**Atg7 (Ubiquitin-like modifier-activating enzyme ATG7) in Drosophila melanogaster**

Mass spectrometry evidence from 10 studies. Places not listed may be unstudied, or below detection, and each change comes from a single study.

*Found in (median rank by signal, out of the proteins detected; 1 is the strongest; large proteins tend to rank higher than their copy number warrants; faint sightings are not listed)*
prepupa; rank 1800 of 6900 (1 study)
embryo; rank 930 of 1600 (1 study)
head; rank 2000 of 5300 (3 studies, 1300 to 3200)
S2R+ cells; rank 2100 of 4200 (1 study)
whole body; rank 3300 of 4900 (2 studies, 1900 to 4600)
testis; rank 3800 of 5700 (1 study)

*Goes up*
dissected guts of adult male Drosophila melanogaster; P. entomophila infection (16 h) vs uninfected: 2× (n=5)
dissected guts of adult female Drosophila melanogaster; P. entomophila infection (16 h) vs uninfected: 2.1× (n=5)

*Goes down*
fat body of third instar Drosophila melanogaster larvae; POLγ exonuclease-deficient mtDNA mutator vs tamas wild-type control: 2.5× (n=4)